**Pseudomonas aeruginosa tolA Tol-Pal system protein TolA**

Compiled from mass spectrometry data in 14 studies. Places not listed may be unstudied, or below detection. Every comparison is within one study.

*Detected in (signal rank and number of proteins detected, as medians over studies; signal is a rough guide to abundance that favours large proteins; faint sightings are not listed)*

- cultured cells (Pseudomonas aeruginosa with Pseudomonas phage WCHPA-P1); #500 of 3400 (1 study)
- cultured cells (Pseudomonas aeruginosa with Pseudomonas phage phiKZ); #710 of 3000 (2 studies, 520 to 910)
- cultured cells; #1200 of 2800 (11 studies, middle half 1100 to 1300)
- intracellular in epithelial cells (Pseudomonas aeruginosa with Homo sapiens); #2400 of 4200 (1 study)

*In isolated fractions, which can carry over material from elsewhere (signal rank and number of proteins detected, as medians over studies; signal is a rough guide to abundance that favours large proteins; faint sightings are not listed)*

- cultured cells, membranes; #600 of 3600 (1 study)

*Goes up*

- carbenicillin (4 h) vs untreated 4 h control — Pseudomonas aeruginosa clinical isolate LESB58 grown in cation-adjusted Mueller-Hinton broth — 2.3× (n=4)